== Trypanosoma cruzi C4B63_19g80 Putative epsin ==

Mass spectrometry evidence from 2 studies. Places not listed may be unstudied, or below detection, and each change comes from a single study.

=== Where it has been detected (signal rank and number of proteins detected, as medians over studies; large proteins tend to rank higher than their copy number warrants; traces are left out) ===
- cultured cells (Trypanosoma cruzi with Rattus norvegicus) — #370 of 3100 (1 study)
- trypomastigotes — #1000 of 2300 (1 study)
- cultured cells — #1600 of 3200 (1 study)

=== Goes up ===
- Trypanosoma cruzi Sylvio X10 metacyclic trypomastigotes purified from culture vs Trypanosoma cruzi Sylvio X10 epimastigotes from axenic culture; metacyclic trypomastigotes vs epimastigotes: 1.9× (n=4)
- Trypanosoma cruzi Sylvio X10 amastigotes purified from infected H9-C2 cardiomyocyte cultures vs Trypanosoma cruzi Sylvio X10 epimastigotes from axenic culture; amastigotes vs epimastigotes: 5.3× (n=4)
- Trypanosoma cruzi Sylvio X10 cell culture-derived trypomastigotes from infected H9-C2 cardiomyocyte cultures vs Trypanosoma cruzi Sylvio X10 epimastigotes from axenic culture; cell-derived trypomastigotes vs epimastigotes: 2.1× (n=4)